Metabolites identified in Keemun An dark tea leaves (Camellia sinensis)

Keemun An tea is a post-fermented dark tea from Qimen county in Anhui, not the better-known Keemun black tea. Dark teas are made from tea leaves that undergo microbial fermentation, often by fungi, and are then aged. Compounds were identified by matching LC-MS/MS fragment spectra to libraries, using leaves from different producers and storage times.

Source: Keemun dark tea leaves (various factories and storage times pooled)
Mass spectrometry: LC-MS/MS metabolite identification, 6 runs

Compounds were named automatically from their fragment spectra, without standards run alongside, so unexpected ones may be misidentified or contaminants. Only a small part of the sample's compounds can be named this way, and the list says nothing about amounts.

metabolite	runs seen in
4-Guanidinobutanoic acid	6/6
Arginine	6/6
Gallic acid	6/6
Glutamic acid	6/6
Glycerophosphocholine	6/6
Phosphocholine	6/6
Quinic acid	6/6
Guanine	5/6
Loliolide	5/6
Tryptophan	5/6
Dihydroactinidiolide	2/6
Epicatechin	2/6

Gallic acid and quinic acid, both typical of tea, turn up next to amino acids such as arginine, glutamic acid and tryptophan and the arginine-derived 4-guanidinobutanoic acid. Loliolide and dihydroactinidiolide are carotenoid breakdown products, and dihydroactinidiolide contributes to tea aroma. Epicatechin was matched in only a minority of runs.